## Mesocricetus auratus Pank4, 4'-phosphopantetheine phosphatase

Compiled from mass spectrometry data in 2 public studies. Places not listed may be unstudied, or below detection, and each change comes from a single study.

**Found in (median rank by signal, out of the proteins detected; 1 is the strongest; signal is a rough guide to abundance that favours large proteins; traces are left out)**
inferior colliculus: #2300 of 5000 (1 study)
BHK-21 cells: #3200 of 7000 (1 study)

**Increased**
4 °C cold exposure vs 37 °C — hamster BHK-21 fibroblast cells — 1.3× (n=4)